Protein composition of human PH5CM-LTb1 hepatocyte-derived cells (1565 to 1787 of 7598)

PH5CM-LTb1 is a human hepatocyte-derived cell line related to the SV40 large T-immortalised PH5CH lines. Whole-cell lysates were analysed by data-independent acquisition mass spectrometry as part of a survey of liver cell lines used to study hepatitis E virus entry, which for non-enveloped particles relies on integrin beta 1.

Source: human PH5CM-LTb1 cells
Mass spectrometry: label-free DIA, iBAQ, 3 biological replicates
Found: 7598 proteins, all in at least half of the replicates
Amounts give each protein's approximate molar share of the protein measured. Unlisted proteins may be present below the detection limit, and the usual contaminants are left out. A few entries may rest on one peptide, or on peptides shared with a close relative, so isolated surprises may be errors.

ARFGAP1 (ADP-ribosylation factor GTPase-activating protein 1): 45 ppm; UROD (Uroporphyrinogen decarboxylase): 45 ppm; IMP4 (U3 small nucleolar ribonucleoprotein protein IMP4): 45 ppm; NCAPD2 (Condensin complex subunit 1): 45 ppm; CD47 (Leukocyte surface antigen CD47): 45 ppm; UQCR10 (Cytochrome b-c1 complex subunit 9): 45 ppm; UBE2G1 (Ubiquitin-conjugating enzyme E2 G1): 45 ppm; SCO1 (Protein SCO1 homolog, mitochondrial): 45 ppm; CC2D1A (Coiled-coil and C2 domain-containing protein 1A): 45 ppm; ZC3H15 (Zinc finger CCCH domain-containing protein 15): 45 ppm; JAK1 (Tyrosine-protein kinase JAK1): 45 ppm; DLAT (Dihydrolipoyllysine-residue acetyltransferase component of pyruvate dehydrogenase complex, mitochondrial): 45 ppm; FAF2 (FAS-associated factor 2): 44 ppm; CYB5R1 (NADH-cytochrome b5 reductase 1): 44 ppm; GNAI1 (Guanine nucleotide-binding protein G(i) subunit alpha-1): 44 ppm; MANF (Mesencephalic astrocyte-derived neurotrophic factor): 44 ppm; APOL2 (Apolipoprotein L2): 44 ppm; TJP2 (Tight junction protein 2): 44 ppm; ARPC1A (Actin-related protein 2/3 complex subunit 1A): 44 ppm; SMU1 (WD40 repeat-containing protein SMU1): 44 ppm; HSD17B11 (Estradiol 17-beta-dehydrogenase 11): 44 ppm; RHOC (Rho-related GTP-binding protein RhoC): 44 ppm; MRPL50 (Large ribosomal subunit protein mL50): 44 ppm; CBX1 (Chromobox protein homolog 1): 44 ppm; TMED9 (Transmembrane emp24 domain-containing protein 9): 44 ppm; HELLS (Lymphoid-specific helicase): 44 ppm; LIN7C (Protein lin-7 homolog C): 44 ppm; PPP4C (Serine/threonine-protein phosphatase 4 catalytic subunit): 44 ppm; DYNC1LI1 (Cytoplasmic dynein 1 light intermediate chain 1): 44 ppm.
SYNGR2 (Synaptogyrin-2): 44 ppm; COX20 (Cytochrome c oxidase assembly protein COX20, mitochondrial): 44 ppm; GNPNAT1 (Glucosamine 6-phosphate N-acetyltransferase): 44 ppm; ACIN1 (Apoptotic chromatin condensation inducer in the nucleus): 44 ppm; SEC23A (Protein transport protein Sec23A): 44 ppm; PACSIN2 (Protein kinase C and casein kinase substrate in neurons protein 2): 44 ppm; TAPBP (Tapasin): 44 ppm; CGGBP1 (CGG triplet repeat-binding protein 1): 43 ppm; CRTAP (Cartilage-associated protein): 43 ppm; UBTF (Nucleolar transcription factor 1): 43 ppm; EPB41L2 (Band 4.1-like protein 2): 43 ppm; KPNA4 (Importin subunit alpha-3): 43 ppm; CIAO2B (Cytosolic iron-sulfur assembly component 2B): 43 ppm; ABRAXAS2 (BRISC complex subunit Abraxas 2): 43 ppm; MYCBP (c-Myc-binding protein): 43 ppm; SPCS2 (Signal peptidase complex subunit 2): 43 ppm; SNX6 (Sorting nexin-6): 43 ppm; PAPSS2 (Bifunctional 3'-phosphoadenosine 5'-phosphosulfate synthase 2): 43 ppm; MRPL13 (Large ribosomal subunit protein uL13m): 43 ppm; FKBP10 (Peptidyl-prolyl cis-trans isomerase FKBP10): 43 ppm; SRP72 (Signal recognition particle subunit SRP72): 43 ppm; SAR1B (Small COPII coat GTPase SAR1B): 43 ppm; SLC16A1 (Monocarboxylate transporter 1): 43 ppm; TJP1 (Tight junction protein 1): 43 ppm; SLC25A4 (ADP/ATP translocase 1): 43 ppm; FTH1 (Ferritin heavy chain): 43 ppm; MRPS33 (Small ribosomal subunit protein mS33): 43 ppm; HSPA4L (Heat shock 70 kDa protein 4L): 43 ppm; LONP1 (Lon protease homolog, mitochondrial): 43 ppm.
PPIL3 (Peptidyl-prolyl cis-trans isomerase-like 3): 42 ppm; AFG2A (ATPase family gene 2 protein homolog A): 42 ppm; METTL1 (tRNA (guanine-N(7)-)-methyltransferase): 42 ppm; ATP5PB (ATP synthase peripheral stalk subunit b, mitochondrial): 42 ppm; MRPS9 (Small ribosomal subunit protein uS9m): 42 ppm; PELP1 (Proline-, glutamic acid- and leucine-rich protein 1): 42 ppm; LUC7L3 (Luc7-like protein 3): 42 ppm; MTREX (Exosome RNA helicase MTR4): 42 ppm; NUCKS1 (Nuclear ubiquitous casein and cyclin-dependent kinase substrate 1): 42 ppm; TSSC4 (U5 small nuclear ribonucleoprotein TSSC4): 42 ppm; DCTN1 (Dynactin subunit 1): 42 ppm; COA7 (Cytochrome c oxidase assembly factor 7): 42 ppm; GPX8 (Probable glutathione peroxidase 8): 42 ppm; PPAT (Amidophosphoribosyltransferase): 42 ppm; TMEM258 (Dolichyl-diphosphooligosaccharide--protein glycosyltransferase subunit TMEM258): 42 ppm; LSM12 (Protein LSM12): 42 ppm; POLDIP2 (Polymerase delta-interacting protein 2): 42 ppm; RAVER1 (Ribonucleoprotein PTB-binding 1): 42 ppm; TIGAR (Fructose-2,6-bisphosphatase TIGAR): 42 ppm; CHERP (Calcium homeostasis endoplasmic reticulum protein): 42 ppm; DDX39A (ATP-dependent RNA helicase DDX39A): 42 ppm; USP39 (Ubiquitin carboxyl-terminal hydrolase 39): 42 ppm; NIFK (MKI67 FHA domain-interacting nucleolar phosphoprotein): 42 ppm; GALNT2 (Polypeptide N-acetylgalactosaminyltransferase 2): 42 ppm; CAVIN2 (Caveolae-associated protein 2): 42 ppm; NHERF2 (Na(+)/H(+) exchange regulatory cofactor NHE-RF2): 41 ppm; MRPS25 (Small ribosomal subunit protein mS25): 41 ppm; EPS15L1 (Epidermal growth factor receptor substrate 15-like 1): 41 ppm; AGPS (Alkyldihydroxyacetonephosphate synthase, peroxisomal): 41 ppm.
COPS7A (COP9 signalosome complex subunit 7a): 41 ppm; PRKACA (cAMP-dependent protein kinase catalytic subunit alpha): 41 ppm; HMGCS1 (Hydroxymethylglutaryl-CoA synthase, cytoplasmic): 41 ppm; STX7 (Syntaxin-7): 41 ppm; SCRIB (Protein scribble homolog): 41 ppm; UBAP2 (Ubiquitin-associated protein 2): 41 ppm; PALM2AKAP2 (PALM2-AKAP2 fusion protein): 41 ppm; PODXL (Podocalyxin): 41 ppm; GINS4 (DNA replication complex GINS protein SLD5): 41 ppm; SMAD2 (Mothers against decapentaplegic homolog 2): 41 ppm; SNX1 (Sorting nexin-1): 41 ppm; NOMO2 (BOS complex subunit NOMO2): 41 ppm; TSNAX (Translin-associated protein X): 41 ppm; BID (BH3-interacting domain death agonist): 41 ppm; ATP5PF (ATP synthase peripheral stalk subunit F6, mitochondrial): 41 ppm; APEH (Acylamino-acid-releasing enzyme): 41 ppm; PDXDC1 (Pyridoxal-dependent decarboxylase domain-containing protein 1): 41 ppm; ZMPSTE24 (CAAX prenyl protease 1 homolog): 41 ppm; ARGLU1 (Arginine and glutamate-rich protein 1): 41 ppm; THOP1 (Thimet oligopeptidase): 41 ppm; MRPL38 (Large ribosomal subunit protein mL38): 41 ppm; S100A13 (Protein S100-A13): 41 ppm; RAB13 (Ras-related protein Rab-13): 41 ppm; NCLN (BOS complex subunit NCLN): 41 ppm; EML4 (Echinoderm microtubule-associated protein-like 4): 40 ppm; NDUFA6 (NADH dehydrogenase [ubiquinone] 1 alpha subcomplex subunit 6): 40 ppm; MCCC2 (Methylcrotonoyl-CoA carboxylase beta chain, mitochondrial): 40 ppm; ATP6V1B1 (V-type proton ATPase subunit B, kidney isoform): 40 ppm; MAP2K3 (Dual specificity mitogen-activated protein kinase kinase 3): 40 ppm.
ADAR (Double-stranded RNA-specific adenosine deaminase): 40 ppm; PRPF3 (U4/U6 small nuclear ribonucleoprotein Prp3): 40 ppm; WDR5 (WD repeat-containing protein 5): 40 ppm; MRPS26 (Small ribosomal subunit protein mS26): 40 ppm; CCDC6 (Coiled-coil domain-containing protein 6): 40 ppm; ECH1 (Delta(3,5)-Delta(2,4)-dienoyl-CoA isomerase, mitochondrial): 40 ppm; DNAJC3 (DnaJ homolog subfamily C member 3): 40 ppm; RAB9A (Ras-related protein Rab-9A): 40 ppm; FAM114A1 (Protein NOXP20): 40 ppm; RRAS (Ras-related protein R-Ras): 40 ppm; VASP (Vasodilator-stimulated phosphoprotein): 40 ppm; CTBP2 (C-terminal-binding protein 2): 40 ppm; FADS2 (Acyl-CoA 6-desaturase): 40 ppm; GTF2F1 (General transcription factor IIF subunit 1): 40 ppm; WBP11 (WW domain-binding protein 11): 40 ppm; LGALS3BP (Galectin-3-binding protein): 40 ppm; AAMP (Angio-associated migratory cell protein): 40 ppm; PARVA (Alpha-parvin): 40 ppm; PTPN11 (Tyrosine-protein phosphatase non-receptor type 11): 40 ppm; SRP54 (Signal recognition particle subunit SRP54): 39 ppm; PYCR1 (Pyrroline-5-carboxylate reductase 1, mitochondrial): 39 ppm; GRWD1 (Glutamate-rich WD repeat-containing protein 1): 39 ppm; CCAR1 (Cell division cycle and apoptosis regulator protein 1): 39 ppm; ASPSCR1 (Tether containing UBX domain for GLUT4): 39 ppm; MRPL1 (Large ribosomal subunit protein uL1m): 39 ppm; CSTF1 (Cleavage stimulation factor subunit 1): 39 ppm; EIF2B5 (Translation initiation factor eIF2B subunit epsilon): 39 ppm; MRPL22 (Large ribosomal subunit protein uL22m): 39 ppm; DHX30 (ATP-dependent RNA helicase DHX30): 39 ppm.
THOC3 (THO complex subunit 3): 39 ppm; HSPBP1 (Hsp70-binding protein 1): 39 ppm; TCEAL4 (Transcription elongation factor A protein-like 4): 39 ppm; MRPL45 (Large ribosomal subunit protein mL45): 39 ppm; BUD31 (Protein BUD31 homolog): 38 ppm; UNC45A (Protein unc-45 homolog A): 38 ppm; MRPL43 (Large ribosomal subunit protein mL43): 38 ppm; RAB43 (Ras-related protein Rab-43): 38 ppm; MAP2K1 (Dual specificity mitogen-activated protein kinase kinase 1): 38 ppm; PAF1 (RNA polymerase II-associated factor 1 homolog): 38 ppm; SNX5 (Sorting nexin-5): 38 ppm; PRPF4 (U4/U6 small nuclear ribonucleoprotein Prp4): 38 ppm; STT3A (Dolichyl-diphosphooligosaccharide--protein glycosyltransferase subunit STT3A): 38 ppm; FHL2 (Four and a half LIM domains protein 2): 38 ppm; SLC25A13 (Electrogenic aspartate/glutamate antiporter SLC25A13, mitochondrial): 38 ppm; DIABLO (Diablo IAP-binding mitochondrial protein): 38 ppm; AHNAK2 (Protein AHNAK2): 38 ppm; PHLDA1 (Pleckstrin homology-like domain family A member 1): 38 ppm; FLII (Protein flightless-1 homolog): 38 ppm; NXN (Nucleoredoxin): 38 ppm; UTP18 (U3 small nucleolar RNA-associated protein 18 homolog): 38 ppm; CLPX (ATP-dependent clpX-like chaperone, mitochondrial): 38 ppm; TFB2M (Dimethyladenosine transferase 2, mitochondrial): 38 ppm; KRR1 (KRR1 small subunit processome component homolog): 38 ppm; CSK (Tyrosine-protein kinase CSK): 38 ppm; TM9SF4 (Transmembrane 9 superfamily member 4): 38 ppm; IDI1 (Isopentenyl-diphosphate Delta-isomerase 1): 38 ppm; DUSP23 (Dual specificity protein phosphatase 23): 38 ppm; LANCL1 (Glutathione S-transferase LANCL1): 38 ppm.
MPST (3-mercaptopyruvate sulfurtransferase): 38 ppm; NCOA5 (Nuclear receptor coactivator 5): 38 ppm; RRP12 (RRP12-like protein): 38 ppm; GGH (Gamma-glutamyl hydrolase): 38 ppm; NDUFB9 (NADH dehydrogenase [ubiquinone] 1 beta subcomplex subunit 9): 38 ppm; RAB34 (Ras-related protein Rab-34): 37 ppm; RALA (Ras-related protein Ral-A): 37 ppm; EDC4 (Enhancer of mRNA-decapping protein 4): 37 ppm; SAFB (Scaffold attachment factor B1): 37 ppm; UTP14A (U3 small nucleolar RNA-associated protein 14 homolog A): 37 ppm; KLC1 (Kinesin light chain 1): 37 ppm; TPM2 (Tropomyosin beta chain): 37 ppm; STAU2 (Double-stranded RNA-binding protein Staufen homolog 2): 37 ppm; PSMG2 (Proteasome assembly chaperone 2): 37 ppm; NOB1 (RNA-binding protein NOB1): 37 ppm; UQCC2 (Ubiquinol-cytochrome c reductase complex assembly factor 2): 37 ppm; TSFM (Elongation factor Ts, mitochondrial): 37 ppm; LZIC (Protein LZIC): 37 ppm; EMC6 (ER membrane protein complex subunit 6): 37 ppm; MRPS18A (Large ribosomal subunit protein mL66): 37 ppm; HYPK (Huntingtin-interacting protein K): 37 ppm; SEPTIN10 (Septin-10): 37 ppm; FTSJ3 (pre-rRNA 2'-O-ribose RNA methyltransferase FTSJ3): 37 ppm; LCP1 (Plastin-2): 37 ppm; UBE2E3 (Ubiquitin-conjugating enzyme E2 E3): 37 ppm; COASY (Bifunctional coenzyme A synthase): 37 ppm; TARS3 (Threonine--tRNA ligase 2, cytoplasmic): 37 ppm; TIMM50 (Mitochondrial import inner membrane translocase subunit TIM50): 37 ppm; TTLL12 (Tubulin--tyrosine ligase-like protein 12): 37 ppm.
PRKAR2A (cAMP-dependent protein kinase type II-alpha regulatory subunit): 37 ppm; SCFD1 (Sec1 family domain-containing protein 1): 37 ppm; AP3M1 (AP-3 complex subunit mu-1): 37 ppm; RAD21 (Double-strand-break repair protein rad21 homolog): 37 ppm; FIP1L1 (Pre-mRNA 3'-end-processing factor FIP1): 37 ppm; PRRC1 (Protein PRRC1): 37 ppm; STX8 (Syntaxin-8): 37 ppm; MRPL9 (Large ribosomal subunit protein bL9m): 37 ppm; VRK1 (Serine/threonine-protein kinase VRK1): 37 ppm; CHD4 (Chromodomain-helicase-DNA-binding protein 4): 36 ppm; TRA2A (Transformer-2 protein homolog alpha): 36 ppm; SWAP70 (Switch-associated protein 70): 36 ppm; RBM17 (Splicing factor 45): 36 ppm; PGP (Glycerol-3-phosphate phosphatase): 36 ppm; RO60 (RNA-binding protein RO60): 36 ppm; RAP1GDS1 (Rap1 GTPase-GDP dissociation stimulator 1): 36 ppm; NUP214 (Nuclear pore complex protein Nup214): 36 ppm; ARFIP1 (Arfaptin-1): 36 ppm; KIF2C (Kinesin-like protein KIF2C): 36 ppm; CDK11B (Cyclin-dependent kinase 11B): 36 ppm.